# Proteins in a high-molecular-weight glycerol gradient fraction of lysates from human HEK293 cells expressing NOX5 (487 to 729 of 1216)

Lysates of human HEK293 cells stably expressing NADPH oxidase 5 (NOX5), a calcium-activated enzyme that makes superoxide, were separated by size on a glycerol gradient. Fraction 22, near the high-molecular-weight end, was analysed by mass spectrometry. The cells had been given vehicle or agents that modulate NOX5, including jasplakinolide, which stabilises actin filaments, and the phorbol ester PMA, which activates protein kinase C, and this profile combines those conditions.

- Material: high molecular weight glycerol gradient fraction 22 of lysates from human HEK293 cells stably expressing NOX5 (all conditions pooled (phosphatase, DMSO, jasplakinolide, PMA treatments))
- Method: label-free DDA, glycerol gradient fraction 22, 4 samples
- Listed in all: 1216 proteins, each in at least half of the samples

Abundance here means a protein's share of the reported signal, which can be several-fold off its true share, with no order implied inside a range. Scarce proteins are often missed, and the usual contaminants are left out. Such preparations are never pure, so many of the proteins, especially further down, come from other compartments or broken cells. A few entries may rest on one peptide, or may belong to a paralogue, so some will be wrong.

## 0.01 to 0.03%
Gene name	Known location
AHCY	cytoplasm and melanosome
ALDH18A1	mitochondrion
ANXA11	cytoplasm and melanosome
APEX1	nucleus and nucleolus
ARCN1	cytoplasm and Golgi
ARL8B	late endosome membrane and lysosome
ARPC4	cytoplasm and cytoskeleton
ATP2B1	cell membrane and basolateral cell membrane
ATP5MF	mitochondrion
ATP6AP2	endoplasmic reticulum and lysosome
ATXN2L	membrane and cytoplasm
BAG6	cytoplasm and cytosol
BZW1	
CACYBP	nucleus and cytoplasm
CALM3	cytoplasm and cytoskeleton
CAPZB	cytoplasm and cytoskeleton
CDV3	cytoplasm
CERS2	endoplasmic reticulum
CLPTM1	membrane
CORO1C	cell membrane and cell projection
COX6B1	mitochondrion
DBNL	cytoplasm and cytoskeleton
DDB1	cytoplasm and nucleus
DDRGK1	endoplasmic reticulum
DDX1	nucleus and cytoplasm
DHCR24	endoplasmic reticulum and Golgi
DHCR7	endoplasmic reticulum
DNAJB12	endoplasmic reticulum and nucleus
DNAJC8	nucleus
DYNC1LI1	cytoplasm and chromosome
EIF1	cytoplasm
EIF2A	
EIF2S2	cytoplasm and cytosol
EIF4A3	nucleus and cytoplasm
EIF4B	
EIF4E	cytoplasm and p-body
EIF4H	cytoplasm and perinuclear region
EIF5AL1	cytoplasm and nucleus
ELAVL1	cytoplasm and nucleus
ELOC	nucleus
ERLEC1	endoplasmic reticulum
FAF2	cytoplasm and lipid droplet
GNAS	cell membrane and apical cell membrane
GNB1	
GOLM2	membrane
HACD3	endoplasmic reticulum
HLA-C	cell membrane and endoplasmic reticulum
HSD17B12	endoplasmic reticulum
HSP90AA1	nucleus and cytoplasm
IDH3A	mitochondrion
IDH3B	mitochondrion
IKBIP	endoplasmic reticulum
IPO5	cytoplasm and nucleus
IPO7	cytoplasm and nucleus
IQGAP1	cell membrane and nucleus
IRS4	cell membrane
KRT18	nucleus and cytoplasm
LIMA1	cytoplasm and cell junction
LRRC59	microsome membrane and endoplasmic reticulum
MANF	secreted and endoplasmic reticulum
MRPS16	mitochondrion
MRPS18B	mitochondrion
MRPS24	mitochondrion
MRPS6	mitochondrion
MT-CO2	mitochondrion
NDUFA2	mitochondrion
NDUFA5	mitochondrion
NDUFAB1	mitochondrion
NDUFS1	mitochondrion
NDUFS2	mitochondrion
NPEPPS	cytoplasm and cytosol
NSDHL	endoplasmic reticulum and lipid droplet
NUDT21	nucleus and cytoplasm
P4HA1	endoplasmic reticulum
PABPN1	nucleus and cytoplasm
PACSIN2	cytoplasm and cytoskeleton
PCBP1	nucleus and cytoplasm
PCNA	nucleus
PDCD6	endoplasmic reticulum and cytoplasmic vesicle
PFKP	cytoplasm
PGRMC2	membrane and nucleus
PLD3	endoplasmic reticulum and lysosome
PRRC2C	cytoplasm and stress granule
PSAP	lysosome and secreted
PTRH2	mitochondrion
RAB2A	endoplasmic reticulum and melanosome
RAP1B	cell membrane and cytoplasm
RBM12	nucleus
RBM3	nucleus and cytoplasm
RCC2	nucleus and nucleolus
RDH11	endoplasmic reticulum
RHOA	cell membrane and cytoplasm
RPL24	cytoplasm
RPL28	cytoplasm
RPL34	cytoplasm and cytosol
RPL8	cytoplasm
S100A8	secreted and cytoplasm
SEC13	cytoplasmic vesicle and copii-coated vesicle membrane
SEM1	nucleus
SF3A1	nucleus
SLC25A3	mitochondrion
SLC25A4	mitochondrion and membrane
SLC3A2	apical cell membrane and cell membrane
SNRPE	cytoplasm and cytosol
SPCS2	endoplasmic reticulum
SRSF3	nucleus and cytoplasm
SRSF5	nucleus
STX8	membrane
SYNGR2	cytoplasmic vesicle membrane and cytoplasmic vesicle
TARS1	cytoplasm
TECR	endoplasmic reticulum
THEM6	secreted
TM9SF2	endosome membrane and Golgi
TM9SF4	membrane and Golgi
TMED1	cell membrane and endoplasmic reticulum
TMEM205	membrane
TNPO1	cytoplasm and nucleus
TRAP1	mitochondrion
U2AF2	nucleus
UBL4A	cytoplasm and cytosol
UNC45A	cytoplasm and perinuclear region
UQCRC1	mitochondrion
VAMP8	lysosome and early endosome membrane
VAPB	endoplasmic reticulum
WDR26	cytoplasm and nucleus
YARS1	cytoplasm and nucleus
YPEL5	nucleus and cytoplasm
YWHAB	cytoplasm and melanosome
YWHAZ	cytoplasm and melanosome

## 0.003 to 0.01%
Gene	Known location
ACADVL	mitochondrion
AHSA1	cytoplasm and cytosol
AP1B1	Golgi and cytoplasmic vesicle
AP2A1	cell membrane and membrane
AP3M1	Golgi and cytoplasmic vesicle membrane
ATP6AP1	endoplasmic reticulum and cytoplasmic vesicle
ATP6V1E1	apical cell membrane and cytoplasmic vesicle
CAPNS1	cytoplasm and cell membrane
CCDC124	cytoplasm and cytoskeleton
CHCHD2	nucleus and mitochondrion
CISD2	endoplasmic reticulum and mitochondrion
CLPX	mitochondrion
CLTA	cytoplasmic vesicle membrane and membrane
CPSF6	nucleus and nucleoplasm
CSNK2A1	nucleus
CSTF2	nucleus
CTTN	cytoplasm and cytoskeleton
CWF19L1	
CYB5A	endoplasmic reticulum and microsome membrane
CYC1	mitochondrion
DDX39B	nucleus and cytoplasm
DDX46	nucleus and cajal body
DNAJC7	cytoplasm and nucleus
DNAJC9	nucleus and cytoplasm
DYNC1I2	cytoplasm and cytoskeleton
DYNLRB1	cytoplasm and cytoskeleton
EBP	endoplasmic reticulum and nucleus
ECH1	mitochondrion and peroxisome
EMD	nucleus
ENSEMBL:ENSBTAP00000024146	
ERGIC3	endoplasmic reticulum and Golgi
FANCI	nucleus and cytoplasm
FDFT1	endoplasmic reticulum
FKBP8	mitochondrion
G3BP2	cytoplasm and stress granule
GBA1	lysosome
GGH	secreted and extracellular space
HMGB1	nucleus and chromosome
HMOX1	endoplasmic reticulum
HMOX2	microsome membrane and endoplasmic reticulum
HNRNPM	nucleus and nucleolus
HSD17B4	peroxisome
IWS1	nucleus
KPNA2	cytoplasm and nucleus
LBR	nucleus and endoplasmic reticulum
LRPPRC	mitochondrion and nucleus
LRRC57	membrane
M6PR	lysosome
MARCKS	cell membrane and cytoplasm
METAP2	cytoplasm
MIA3	endoplasmic reticulum
MOV10	cytoplasm and p-body
MRPL15	mitochondrion
MRPS34	mitochondrion
MRPS5	mitochondrion
MSI2	cytoplasm
MTHFD2	mitochondrion
MYH10	cell projection and lamellipodium
NAP1L4	nucleus and cytoplasm
NDUFA4	mitochondrion
NDUFA8	mitochondrion
NDUFS5	mitochondrion
NDUFS7	mitochondrion
NDUFS8	mitochondrion
NDUFV2	mitochondrion
NHP2	nucleus and nucleolus
NONO	nucleus and nucleolus
NPC1	late endosome membrane and lysosome
NPTN	cell membrane and postsynaptic density
NUP210	nucleus and nuclear pore complex
PFN1	cytoplasm and cytoskeleton
PPIA	cytoplasm and secreted
PPP2CB	cytoplasm and nucleus
PPP2R1A	cytoplasm and nucleus
PRDX3	mitochondrion and cytoplasm
PURA	nucleus
RAB1A	Golgi and endoplasmic reticulum
RAB4A	membrane and cytoplasm
RAB6A	Golgi and cytoplasmic vesicle
RFC4	nucleus
RPL36A	cytoplasm
RPLP1	
RTN4	endoplasmic reticulum and cell membrane
SACM1L	endoplasmic reticulum and Golgi
SEC61A1	endoplasmic reticulum
SEC63	endoplasmic reticulum
SF3A3	nucleus
SIGMAR1	nucleus and cytoplasmic vesicle
SKIC8	nucleus and cytoplasm
SLC25A1	mitochondrion
SLC30A7	Golgi and cytoplasmic vesicle
SLC39A14	cell membrane and apical cell membrane
SLIRP	mitochondrion and nucleus
SNRNP200	nucleus
SNRPB	cytoplasm and cytosol
SNRPD1	cytoplasm and cytosol
SNX2	early endosome membrane and cell projection
SRP68	cytoplasm and nucleus
SRSF1	cytoplasm and nucleus
SSB	nucleus
STX12	endosome membrane and Golgi
TIMM8B	mitochondrion
TOR1AIP2	endoplasmic reticulum and nucleus
TRAPPC3	Golgi and endoplasmic reticulum
TUBA1C	cytoplasm and cytoskeleton
TXN	nucleus and cytoplasm
UBAP2L	nucleus and chromosome
UBE2G2	endoplasmic reticulum and lipid droplet
UBQLN2	cytoplasm and nucleus
UMPS	
UQCRB	mitochondrion
USO1	cytoplasm and cytosol
USP9X	cytoplasm and cytosol
WDR82	nucleus and chromosome